lctla – Lactase-like isoform X1, Danio rerio

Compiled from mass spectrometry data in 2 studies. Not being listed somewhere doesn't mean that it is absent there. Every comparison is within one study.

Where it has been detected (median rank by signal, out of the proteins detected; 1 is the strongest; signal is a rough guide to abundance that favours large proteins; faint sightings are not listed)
  eye: no. 1100 of 2700 (1 study)

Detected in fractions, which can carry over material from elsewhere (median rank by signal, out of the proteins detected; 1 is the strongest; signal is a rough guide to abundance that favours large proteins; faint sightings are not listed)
  lens, nucleus: no. 79 of 1500 (1 study)
  lens, cortex: no. 160 of 1600 (1 study)

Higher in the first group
  whole eyes of adult zebrafish | bbs1 knockout vs wild type | 4.4x (n=4)

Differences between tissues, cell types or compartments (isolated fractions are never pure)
  lens of adult wild-type AB zebrafish | lens nucleus vs lens cortex | 3.4x higher (n=3)